# 409377 vesicle-fusing ATPase in Apis mellifera

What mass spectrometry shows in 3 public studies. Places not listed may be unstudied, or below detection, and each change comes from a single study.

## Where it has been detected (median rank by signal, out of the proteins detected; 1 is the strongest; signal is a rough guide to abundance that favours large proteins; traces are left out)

- whole body; rank 120 of 1700 (1 study)
- sperm; rank 260 of 3400 (1 study)
- venom; rank 250 of 450 (1 study)